Trypanosoma cruzi C4B63_76g56, tRNA-binding domain-containing protein

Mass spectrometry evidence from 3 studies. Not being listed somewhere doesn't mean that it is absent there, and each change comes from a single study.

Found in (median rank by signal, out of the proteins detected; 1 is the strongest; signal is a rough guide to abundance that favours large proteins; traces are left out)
cultured cells — #400 of 3200 (1 study)
cultured cells (Trypanosoma cruzi with Rattus norvegicus) — #950 of 3100 (1 study)
trypomastigotes — #970 of 2300 (1 study)

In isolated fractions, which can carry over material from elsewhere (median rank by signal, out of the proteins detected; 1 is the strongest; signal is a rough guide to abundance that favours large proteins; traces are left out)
cultured cells, soluble fraction — #450 of 2000 (1 study)

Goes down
Trypanosoma cruzi Sylvio X10 metacyclic trypomastigotes purified from culture vs Trypanosoma cruzi Sylvio X10 epimastigotes from axenic culture; metacyclic trypomastigotes vs epimastigotes: 2× (n=4)
Trypanosoma cruzi Sylvio X10 amastigotes purified from infected H9-C2 cardiomyocyte cultures vs Trypanosoma cruzi Sylvio X10 epimastigotes from axenic culture; amastigotes vs epimastigotes: 2.3× (n=4)
Trypanosoma cruzi Sylvio X10 cell culture-derived trypomastigotes from infected H9-C2 cardiomyocyte cultures vs Trypanosoma cruzi Sylvio X10 epimastigotes from axenic culture; cell-derived trypomastigotes vs epimastigotes: 2× (n=4)